ADHFE1, Hydroxyacid-oxoacid transhydrogenase, mitochondrial, Sus scrofa

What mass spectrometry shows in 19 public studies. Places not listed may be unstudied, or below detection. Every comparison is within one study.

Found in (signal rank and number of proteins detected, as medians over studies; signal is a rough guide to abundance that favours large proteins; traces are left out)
left ventricle — no. 170 of 5000 (1 study)
right ventricle — no. 210 of 5000 (1 study)
left atrium — no. 370 of 5200 (1 study)
right atrium — no. 370 of 5200 (1 study)
heart left ventricle — no. 310 of 2400 (2 studies, 240 to 380)
kidney — no. 440 of 3300 (1 study)
heart — no. 500 of 1400 (1 study)
glomerulus — no. 510 of 1400 (1 study)
liver — no. 1200 of 3700 (2 studies, 350 to 2100)
breast — no. 940 of 2200 (1 study)
skeletal muscle — no. 1300 of 3000 (1 study)
pancreas — no. 2200 of 6500 (2 studies, 750 to 3600)
artery — no. 1300 of 2100 (1 study)
fermented sausage (Sus scrofa with Lactococcus lactis) — no. 1300 of 1900 (1 study)
longissimus dorsi muscle — no. 2500 of 5100 (1 study)
pituitary gland — no. 2900 of 6400 (1 study)
anterior pituitary cells — no. 3100 of 6400 (1 study)
pancreatic ductal organoids — no. 4300 of 8300 (1 study)
cerebral cortex — no. 3200 of 4600 (1 study)
caudate nucleus — no. 3400 of 5100 (1 study)

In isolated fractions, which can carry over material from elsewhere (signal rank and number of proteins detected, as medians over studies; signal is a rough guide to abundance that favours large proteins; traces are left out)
kidney, cytosol — no. 410 of 1600 (1 study)
liver, cytosol — no. 380 of 1300 (1 study)

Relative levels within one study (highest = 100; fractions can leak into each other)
left ventricle 100, right ventricle 89, left atrium 44, right atrium 41

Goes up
antioxidant supplementation vs none, both on mycotoxin-contaminated diet, in cytosolic fraction of kidney from weaned piglets: 2× (n=4)
6 months vs 0 months old, large-body Lijiang pigs, in longissimus dorsi muscle of large-body Lijiang pigs: 1.9× (n=3)

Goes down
Duchenne muscular dystrophy model (DMD exon 52 deletion) vs wild type, in skeletal muscle (tibialis cranialis) of 3.5-month-old pigs: 2.3× (n=3)

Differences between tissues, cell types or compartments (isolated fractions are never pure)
left atrium vs left ventricle, in heart tissue biopsies of pigs: 2.3× lower (n=3)
right atrium vs right ventricle, in heart tissue biopsies of pigs: 2× lower (n=3)